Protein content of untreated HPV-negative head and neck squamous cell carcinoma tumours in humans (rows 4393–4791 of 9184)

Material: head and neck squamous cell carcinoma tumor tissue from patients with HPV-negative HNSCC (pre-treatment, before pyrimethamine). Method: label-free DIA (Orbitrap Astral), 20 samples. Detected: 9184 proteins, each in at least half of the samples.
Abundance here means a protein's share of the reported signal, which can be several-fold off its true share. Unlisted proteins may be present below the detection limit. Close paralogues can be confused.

4393. CNFN [Q9BYD5]	9.1 ppm, seen in 18 of 20
4394. CWF19L1 [Q69YN2]	9.1 ppm
4395. EXOSC6 [Q5RKV6]	9 ppm
4396. BIN3 [Q9NQY0]	9 ppm, seen in 19 of 20
4397. WDR4 [P57081]	9 ppm
4398. MAP1LC3A [Q9H492]	9 ppm
4399. MRPL47 [Q9HD33]	9 ppm
4400. MRPL19 [P49406]	9 ppm
4401. TBC1D2 [Q9BYX2]	9 ppm
4402. GTF3C1 [Q12789]	9 ppm
4403. DDX41 [Q9UJV9]	9 ppm
4404. AGR3 [Q8TD06]	9 ppm, seen in 18 of 20
4405. NADSYN1 [Q6IA69]	9 ppm
4406. DMXL2 [Q8TDJ6]	9 ppm
4407. ACOX3 [O15254]	9 ppm
4408. AFAP1L2 [Q8N4X5]	9 ppm
4409. RBM22 [Q9NW64]	9 ppm
4410. S100B [P04271]	9 ppm, seen in 19 of 20
4411. DNAJB2 [P25686]	9 ppm
4412. C11orf68 [Q9H3H3]	8.9 ppm
4413. PBRM1 [Q86U86]	8.9 ppm
4414. DOCK1 [Q14185]	8.9 ppm
4415. TCEA3 [O75764]	8.9 ppm, seen in 15 of 20
4416. NOC4L [Q9BVI4]	8.9 ppm
4417. GCDH [Q92947]	8.9 ppm
4418. TP53I3 [Q53FA7]	8.9 ppm
4419. ACSF2 [Q96CM8]	8.9 ppm
4420. OLFML1 [Q6UWY5]	8.9 ppm
4421. PLEKHA1 [Q9HB21]	8.9 ppm
4422. SMAP1 [Q8IYB5]	8.9 ppm
4423. TEX10 [Q9NXF1]	8.9 ppm
4424. SPINT1 [O43278]	8.9 ppm
4425. RIN1 [Q13671]	8.9 ppm
4426. TAF6L [Q9Y6J9]	8.9 ppm
4427. LANCL2 [Q9NS86]	8.9 ppm
4428. DDX31 [Q9H8H2]	8.9 ppm
4429. ARL2 [P36404]	8.9 ppm
4430. RRAGB [Q5VZM2]	8.9 ppm
4431. DTD1 [Q8TEA8]	8.9 ppm
4432. XYLT2 [Q9H1B5]	8.9 ppm, seen in 14 of 20
4433. WWC1 [Q8IX03]	8.9 ppm, seen in 15 of 20
4434. RNASEL [Q05823]	8.9 ppm
4435. WDR81 [Q562E7]	8.9 ppm
4436. TNNT1 [P13805]	8.9 ppm, seen in 14 of 20
4437. ARHGAP26 [Q9UNA1]	8.9 ppm, seen in 18 of 20
4438. NCF4 [Q15080]	8.9 ppm
4439. TSC22D1 [Q15714]	8.8 ppm
4440. NIPSNAP3A [Q9UFN0]	8.8 ppm
4441. MRPS26 [Q9BYN8]	8.8 ppm
4442. STX6 [O43752]	8.8 ppm
4443. TNFSF13 [O75888]	8.8 ppm, seen in 19 of 20
4444. RDH10 [Q8IZV5]	8.8 ppm
4445. GK [P32189]	8.8 ppm
4446. MRPL46 [Q9H2W6]	8.8 ppm
4447. DNAJC1 [Q96KC8]	8.8 ppm
4448. SCOC [Q9UIL1]	8.8 ppm
4449. WDR33 [Q9C0J8]	8.8 ppm
4450. CHIT1 [Q13231]	8.8 ppm
4451. MGAT1 [P26572]	8.8 ppm
4452. SAFB2 [Q14151]	8.8 ppm
4453. TARS2 [Q9BW92]	8.7 ppm
4454. IMP4 [Q96G21]	8.7 ppm
4455. CERS2 [Q96G23]	8.7 ppm
4456. PITHD1 [Q9GZP4]	8.7 ppm
4457. UCK1 [Q9HA47]	8.7 ppm, seen in 14 of 20
4458. MRPS18A [Q9NVS2]	8.7 ppm, seen in 18 of 20
4459. ACSF3 [Q4G176]	8.7 ppm
4460. RAVER1 [Q8IY67]	8.7 ppm
4461. FBXO7 [Q9Y3I1]	8.7 ppm
4462. SFT2D2 [O95562]	8.7 ppm, seen in 19 of 20
4463. NCAPH [Q15003]	8.7 ppm
4464. CDK2 [P24941]	8.7 ppm
4465. MEF2A [Q02078]	8.7 ppm
4466. AARSD1 [Q9BTE6]	8.7 ppm
4467. APOF [Q13790]	8.7 ppm
4468. LACTB2 [Q53H82]	8.7 ppm
4469. IMPACT [Q9P2X3]	8.7 ppm
4470. DCAF7 [P61962]	8.7 ppm
4471. ROCK2 [O75116]	8.6 ppm
4472. CACTIN [Q8WUQ7]	8.6 ppm
4473. MRPL24 [Q96A35]	8.6 ppm
4474. RABAC1 [Q9UI14]	8.6 ppm
4475. MRPL37 [Q9BZE1]	8.6 ppm
4476. PGM5 [Q15124]	8.6 ppm, seen in 19 of 20
4477. COX20 [Q5RI15]	8.6 ppm
4478. IKBKB [O14920]	8.6 ppm
4479. DEGS1 [O15121]	8.6 ppm
4480. FAM83A [Q86UY5]	8.6 ppm
4481. ARHGEF11 [O15085]	8.6 ppm
4482. PCYOX1L [Q8NBM8]	8.6 ppm
4483. SLC38A5 [Q8WUX1]	8.6 ppm, seen in 16 of 20
4484. L1RE1 [Q9UN81]	8.6 ppm, seen in 19 of 20
4485. MAPRE2 [Q15555]	8.6 ppm
4486. SACS [Q9NZJ4]	8.6 ppm, seen in 19 of 20
4487. CASK [O14936]	8.6 ppm
4488. BABAM1 [Q9NWV8]	8.6 ppm
4489. IGHV3-38 [A0A0C4DH36]	8.6 ppm
4490. CPSF3 [Q9UKF6]	8.6 ppm
4491. EPHB4 [P54760]	8.5 ppm
4492. RBM15 [Q96T37]	8.5 ppm
4493. WDR48 [Q8TAF3]	8.5 ppm
4494. DNAJC2 [Q99543]	8.5 ppm
4495. MIEN1 [Q9BRT3]	8.5 ppm
4496. PPIG [Q13427]	8.5 ppm
4497. CHRNE [Q04844]	8.5 ppm, seen in 18 of 20
4498. RABGGTB [P53611]	8.5 ppm
4499. GIGYF1 [O75420]	8.5 ppm, seen in 19 of 20
4500. ARHGAP27 [Q6ZUM4]	8.4 ppm
4501. B4GALT1 [P15291]	8.4 ppm
4502. XRN1 [Q8IZH2]	8.4 ppm
4503. VAV2 [P52735]	8.4 ppm
4504. PRRC2A [P48634]	8.4 ppm
4505. KIF21A [Q7Z4S6]	8.4 ppm
4506. REPS1 [Q96D71]	8.4 ppm
4507. RLIG1 [Q8N999]	8.4 ppm
4508. C2CD5 [Q86YS7]	8.4 ppm
4509. TRRAP [Q9Y4A5]	8.4 ppm
4510. ZNF281 [Q9Y2X9]	8.4 ppm, seen in 19 of 20
4511. SLC9A1 [P19634]	8.4 ppm
4512. PTPN2 [P17706]	8.4 ppm
4513. TLN2 [Q9Y4G6]	8.3 ppm
4514. DOCK4 [Q8N1I0]	8.3 ppm
4515. BRD3 [Q15059]	8.3 ppm
4516. GRAP2 [O75791]	8.3 ppm, seen in 19 of 20
4517. SYVN1 [Q86TM6]	8.3 ppm
4518. ACADSB [P45954]	8.3 ppm
4519. DTX2 [Q86UW9]	8.3 ppm, seen in 19 of 20
4520. PDGFRB [P09619]	8.3 ppm
4521. STAG1 [Q8WVM7]	8.3 ppm
4522. GSTA4 [O15217]	8.3 ppm, seen in 17 of 20
4523. ADAM10 [O14672]	8.3 ppm
4524. L3HYPDH [Q96EM0]	8.3 ppm
4525. RBM27 [Q9P2N5]	8.3 ppm
4526. IGHV3-9 [P01782]	8.3 ppm
4527. COMMD8 [Q9NX08]	8.3 ppm
4528. DBR1 [Q9UK59]	8.3 ppm
4529. TRA2A [Q13595]	8.3 ppm
4530. PLIN2 [Q99541]	8.3 ppm
4531. PANX1 [Q96RD7]	8.3 ppm
4532. STK25 [O00506]	8.3 ppm, seen in 19 of 20
4533. PNPO [Q9NVS9]	8.3 ppm
4534. MRPS16 [Q9Y3D3]	8.3 ppm
4535. YY1 [P25490]	8.3 ppm
4536. USP39 [Q53GS9]	8.3 ppm
4537. TRAF2 [Q12933]	8.2 ppm
4538. BECN1 [Q14457]	8.2 ppm
4539. SUGP1 [Q8IWZ8]	8.2 ppm
4540. MT-ND4 [P03905]	8.2 ppm
4541. FCGR2A [P12318]	8.2 ppm
4542. MRPS27 [Q92552]	8.2 ppm
4543. INPP4B [O15327]	8.2 ppm
4544. PTK6 [Q13882]	8.2 ppm, seen in 19 of 20
4545. C11orf54 [Q9H0W9]	8.2 ppm
4546. TBC1D4 [O60343]	8.2 ppm
4547. HABP2 [Q14520]	8.2 ppm
4548. COMTD1 [Q86VU5]	8.2 ppm
4549. FOLR2 [P14207]	8.2 ppm
4550. SPG11 [Q96JI7]	8.2 ppm
4551. UBE2A [P49459]	8.2 ppm, seen in 19 of 20
4552. SFSWAP [Q12872]	8.2 ppm
4553. SERPINE1 [P05121]	8.2 ppm, seen in 19 of 20
4554. ATP2C1 [P98194]	8.2 ppm
4555. CLN5 [O75503]	8.1 ppm
4556. ATRN [O75882]	8.1 ppm
4557. TRAPPC2/TRAPPC2B [P0DI81]	8.1 ppm
4558. DTNA [Q9Y4J8]	8.1 ppm
4559. WDR36 [Q8NI36]	8.1 ppm
4560. C1GALT1C1 [Q96EU7]	8.1 ppm, seen in 19 of 20
4561. S100A1 [P23297]	8.1 ppm, seen in 17 of 20
4562. INPP5D [Q92835]	8.1 ppm
4563. AGO1 [Q9UL18]	8.1 ppm
4564. PANK4 [Q9NVE7]	8.1 ppm
4565. TNFAIP8L2 [Q6P589]	8.1 ppm
4566. USP32 [Q8NFA0]	8.1 ppm
4567. OLFML3 [Q9NRN5]	8.1 ppm
4568. ZDHHC13 [Q8IUH4]	8 ppm
4569. DYRK1A [Q13627]	8 ppm
4570. PODXL [O00592]	8 ppm
4571. KIF16B [Q96L93]	8 ppm
4572. MFGE8 [Q08431]	8 ppm
4573. POLR1F [Q3B726]	8 ppm
4574. TMA16 [Q96EY4]	8 ppm
4575. INPP5K [Q9BT40]	8 ppm
4576. WDR75 [Q8IWA0]	8 ppm
4577. H2BC11 [P06899]	8 ppm
4578. ARHGEF10 [O15013]	8 ppm
4579. APBB1IP [Q7Z5R6]	8 ppm
4580. SERF2 [P84101]	7.9 ppm
4581. MRPL50 [Q8N5N7]	7.9 ppm
4582. DNAH5 [Q8TE73]	7.9 ppm
4583. RANBP6 [O60518]	7.9 ppm
4584. FCGRT [P55899]	7.9 ppm
4585. DDX23 [Q9BUQ8]	7.9 ppm
4586. CLIC2 [O15247]	7.9 ppm
4587. TNRC6B [Q9UPQ9]	7.9 ppm
4588. TFE3 [P19532]	7.9 ppm
4589. RAB9A [P51151]	7.9 ppm
4590. COPS7A [Q9UBW8]	7.9 ppm
4591. TRIO [O75962]	7.9 ppm
4592. PRPF38A [Q8NAV1]	7.9 ppm
4593. XPO4 [Q9C0E2]	7.9 ppm
4594. SLC4A1AP [Q9BWU0]	7.9 ppm
4595. ORMDL2 [Q53FV1]	7.9 ppm
4596. ANAPC10 [Q9UM13]	7.9 ppm, seen in 19 of 20
4597. MRPS35 [P82673]	7.9 ppm
4598. NSL1 [Q96IY1]	7.9 ppm
4599. BICDL2 [A1A5D9]	7.9 ppm, seen in 19 of 20
4600. EXOC7 [Q9UPT5]	7.9 ppm
4601. GTF2H2 [Q13888]	7.9 ppm
4602. CES1P1 [Q9UKY3]	7.9 ppm, seen in 19 of 20
4603. PGAM2 [P15259]	7.8 ppm, seen in 16 of 20
4604. VAV1 [P15498]	7.8 ppm
4605. MSI2 [Q96DH6]	7.8 ppm
4606. HERC2 [O95714]	7.8 ppm
4607. TMEM230 [Q96A57]	7.8 ppm
4608. TCAF2 [A6NFQ2]	7.8 ppm
4609. MAPKAPK2 [P49137]	7.8 ppm
4610. RDH12 [Q96NR8]	7.8 ppm, seen in 15 of 20
4611. APOBEC3C [Q9NRW3]	7.8 ppm
4612. RPRD2 [Q5VT52]	7.8 ppm
4613. UBE2H [P62256]	7.8 ppm
4614. STK3 [Q13188]	7.8 ppm
4615. NOB1 [Q9ULX3]	7.8 ppm
4616. KIAA1671 [Q9BY89]	7.8 ppm
4617. VMA22 [Q96NT0]	7.8 ppm
4618. MICAL3 [Q7RTP6]	7.8 ppm
4619. PRXL2B [Q8TBF2]	7.8 ppm
4620. UBA7 [P41226]	7.8 ppm
4621. RIC8A [Q9NPQ8]	7.8 ppm
4622. NMD3 [Q96D46]	7.7 ppm
4623. NELFA [Q9H3P2]	7.7 ppm
4624. THEM6 [Q8WUY1]	7.7 ppm
4625. THUMPD3 [Q9BV44]	7.7 ppm
4626. MAPKAPK5 [Q8IW41]	7.7 ppm, seen in 19 of 20
4627. NCOR2 [Q9Y618]	7.7 ppm
4628. TMEM11 [P17152]	7.7 ppm
4629. MBD1 [Q9UIS9]	7.7 ppm
4630. CDH11 [P55287]	7.7 ppm
4631. DCTN4 [Q9UJW0]	7.7 ppm
4632. TRAPPC6B [Q86SZ2]	7.7 ppm
4633. AMOTL1 [Q8IY63]	7.7 ppm
4634. ZC2HC1A [Q96GY0]	7.7 ppm
4635. F10 [P00742]	7.7 ppm
4636. OBSCN [Q5VST9]	7.7 ppm, seen in 12 of 20
4637. WDFY4 [Q6ZS81]	7.7 ppm
4638. LNPK [Q9C0E8]	7.7 ppm
4639. GPLD1 [P80108]	7.7 ppm
4640. MRPS23 [Q9Y3D9]	7.7 ppm
4641. GMEB2 [Q9UKD1]	7.7 ppm
4642. ABHD11 [Q8NFV4]	7.7 ppm
4643. RSF1 [Q96T23]	7.7 ppm
4644. LARP4 [Q71RC2]	7.7 ppm
4645. CEP43 [O95684]	7.7 ppm, seen in 19 of 20
4646. FGFR3 [P22607]	7.6 ppm, seen in 18 of 20
4647. DVL3 [Q92997]	7.6 ppm
4648. ZZEF1 [O43149]	7.6 ppm
4649. CISD3 [P0C7P0]	7.6 ppm
4650. TRAPPC8 [Q9Y2L5]	7.6 ppm
4651. NFYC [Q13952]	7.6 ppm
4652. ADIPOQ [Q15848]	7.6 ppm
4653. SDE2 [Q6IQ49]	7.6 ppm
4654. POLR3B [Q9NW08]	7.6 ppm
4655. ZNFX1 [Q9P2E3]	7.6 ppm
4656. RAP2C [Q9Y3L5]	7.6 ppm
4657. SCCPDH [Q8NBX0]	7.6 ppm
4658. TRIP4 [Q15650]	7.6 ppm
4659. IRF9 [Q00978]	7.6 ppm
4660. TMX4 [Q9H1E5]	7.6 ppm
4661. MDC1 [Q14676]	7.6 ppm
4662. CHI3L1 [P36222]	7.6 ppm
4663. RBSN [Q9H1K0]	7.6 ppm
4664. WIPI2 [Q9Y4P8]	7.6 ppm
4665. OASL [Q15646]	7.5 ppm, seen in 19 of 20
4666. ABCF3 [Q9NUQ8]	7.5 ppm
4667. SKIC3 [Q6PGP7]	7.5 ppm
4668. CSNK1G1 [Q9HCP0]	7.5 ppm, seen in 18 of 20
4669. CPXM2 [Q8N436]	7.5 ppm, seen in 18 of 20
4670. UBXN7 [O94888]	7.5 ppm
4671. EP400 [Q96L91]	7.5 ppm
4672. TYK2 [P29597]	7.5 ppm, seen in 19 of 20
4673. RPL26L1 [Q9UNX3]	7.5 ppm, seen in 17 of 20
4674. TRIM47 [Q96LD4]	7.5 ppm
4675. CYP7B1 [O75881]	7.5 ppm
4676. PLEKHA2 [Q9HB19]	7.5 ppm
4677. CFP [P27918]	7.5 ppm
4678. CAMK2G [Q13555]	7.5 ppm
4679. TMF1 [P82094]	7.5 ppm
4680. SNX30 [Q5VWJ9]	7.5 ppm
4681. ANKHD1 [Q8IWZ3]	7.5 ppm
4682. GNPDA2 [Q8TDQ7]	7.5 ppm
4683. CCNK [O75909]	7.5 ppm
4684. PPHLN1 [Q8NEY8]	7.4 ppm
4685. ABCC1 [P33527]	7.4 ppm
4686. ANTXR1 [Q9H6X2]	7.4 ppm, seen in 19 of 20
4687. MAPKAPK3 [Q16644]	7.4 ppm
4688. PPP1R9B [Q96SB3]	7.4 ppm
4689. MRPL18 [Q9H0U6]	7.4 ppm
4690. CDC42SE1 [Q9NRR8]	7.4 ppm, seen in 17 of 20
4691. SMAD4 [Q13485]	7.4 ppm
4692. QNG1 [Q5T6V5]	7.4 ppm
4693. GALNT6 [Q8NCL4]	7.4 ppm
4694. TTC39B [Q5VTQ0]	7.4 ppm
4695. RASAL2 [Q9UJF2]	7.4 ppm
4696. GNL1 [P36915]	7.4 ppm
4697. AEBP2 [Q6ZN18]	7.4 ppm
4698. PREB [Q9HCU5]	7.4 ppm
4699. FAM241B [Q96D05]	7.4 ppm, seen in 15 of 20
4700. TAF5 [Q15542]	7.3 ppm
4701. ANO6 [Q4KMQ2]	7.3 ppm
4702. PDE12 [Q6L8Q7]	7.3 ppm
4703. PCDHGB5 [Q9Y5G0]	7.3 ppm, seen in 14 of 20
4704. NOP10 [Q9NPE3]	7.3 ppm
4705. CD93 [Q9NPY3]	7.3 ppm
4706. ATM [Q13315]	7.3 ppm
4707. PLEK2 [Q9NYT0]	7.3 ppm, seen in 19 of 20
4708. INTS1 [Q8N201]	7.3 ppm
4709. UVRAG [Q9P2Y5]	7.3 ppm, seen in 19 of 20
4710. MRPS14 [O60783]	7.3 ppm
4711. GTF2E1 [P29083]	7.3 ppm
4712. ZNRF2 [Q8NHG8]	7.3 ppm
4713. RPIA [P49247]	7.3 ppm
4714. SAMD1 [Q6SPF0]	7.3 ppm, seen in 19 of 20
4715. CD36 [P16671]	7.3 ppm
4716. AGPAT5 [Q9NUQ2]	7.3 ppm
4717. PSTPIP2 [Q9H939]	7.3 ppm
4718. CTR9 [Q6PD62]	7.3 ppm
4719. SMAP [O00193]	7.3 ppm
4720. RAD1 [O60671]	7.3 ppm
4721. RHOT1 [Q8IXI2]	7.2 ppm
4722. HOMER3 [Q9NSC5]	7.2 ppm
4723. VPS26C [O14972]	7.2 ppm
4724. FDX1 [P10109]	7.2 ppm, seen in 19 of 20
4725. ITGAE [P38570]	7.2 ppm, seen in 17 of 20
4726. PLA2G4E [Q3MJ16]	7.2 ppm, seen in 18 of 20
4727. MRPL45 [Q9BRJ2]	7.2 ppm
4728. C1orf122 [Q6ZSJ8]	7.2 ppm
4729. CLCC1 [Q96S66]	7.2 ppm
4730. ADGRE5 [P48960]	7.2 ppm
4731. KBTBD11 [O94819]	7.2 ppm
4732. SLX9 [Q9NSI2]	7.2 ppm, seen in 19 of 20
4733. ARHGEF5 [Q12774]	7.2 ppm
4734. CD58 [P19256]	7.2 ppm
4735. SP1 [P08047]	7.2 ppm
4736. MPG [P29372]	7.2 ppm
4737. UBE4B [O95155]	7.2 ppm
4738. MVK [Q03426]	7.2 ppm
4739. CLMP [Q9H6B4]	7.2 ppm, seen in 14 of 20
4740. ZSWIM8 [A7E2V4]	7.2 ppm
4741. THEMIS2 [Q5TEJ8]	7.2 ppm
4742. OXR1 [Q8N573]	7.2 ppm
4743. HBS1L [Q9Y450]	7.2 ppm
4744. SH3BP4 [Q9P0V3]	7.2 ppm, seen in 19 of 20
4745. ELMO3 [Q96BJ8]	7.2 ppm
4746. TXNRD2 [Q9NNW7]	7.2 ppm
4747. TCF25 [Q9BQ70]	7.2 ppm
4748. UBR5 [O95071]	7.2 ppm
4749. PRSS8 [Q16651]	7.2 ppm, seen in 19 of 20
4750. RHD [Q02161]	7.2 ppm
4751. SHROOM4 [Q9ULL8]	7.1 ppm, seen in 14 of 20
4752. STXBP3 [O00186]	7.1 ppm
4753. ODF2 [Q5BJF6]	7.1 ppm
4754. RUFY3 [Q7L099]	7.1 ppm
4755. DCTD [P32321]	7.1 ppm
4756. ABCC4 [O15439]	7.1 ppm
4757. EXPH5 [Q8NEV8]	7.1 ppm
4758. PRKCQ [Q04759]	7.1 ppm
4759. PNPLA4 [P41247]	7.1 ppm, seen in 18 of 20
4760. DNAAF10 [Q96MX6]	7.1 ppm
4761. SFRP2 [Q96HF1]	7.1 ppm
4762. TMEM97 [Q5BJF2]	7.1 ppm
4763. ATP2A1 [O14983]	7.1 ppm
4764. CERT1 [Q9Y5P4]	7.1 ppm
4765. NOL3 [O60936]	7.1 ppm
4766. NUP37 [Q8NFH4]	7.1 ppm
4767. IFT25 [Q9Y547]	7.1 ppm
4768. COX7A1 [P24310]	7.1 ppm
4769. MRPL49 [Q13405]	7 ppm
4770. TLE1 [Q04724]	7 ppm
4771. POLDIP2 [Q9Y2S7]	7 ppm
4772. TRIM4 [Q9C037]	7 ppm
4773. BRAF [P15056]	7 ppm
4774. CMIP [Q8IY22]	7 ppm
4775. MGAT2 [Q10469]	7 ppm
4776. ADGRE2 [Q9UHX3]	7 ppm
4777. ARIH1 [Q9Y4X5]	7 ppm
4778. NCAPG2 [Q86XI2]	7 ppm
4779. GOLPH3L [Q9H4A5]	7 ppm
4780. TRAPPC13 [A5PLN9]	7 ppm, seen in 19 of 20
4781. TMPPE [Q6ZT21]	7 ppm
4782. ADNP [Q9H2P0]	7 ppm
4783. PRKCI [P41743]	7 ppm
4784. SLAIN2 [Q9P270]	7 ppm
4785. NFATC1 [O95644]	7 ppm
4786. RHOB [P62745]	7 ppm
4787. RPE [Q96AT9]	7 ppm
4788. ARRDC1 [Q8N5I2]	7 ppm
4789. TSPYL1 [Q9H0U9]	7 ppm, seen in 19 of 20
4790. VPS50 [Q96JG6]	7 ppm
4791. GZMH [P20718]	7 ppm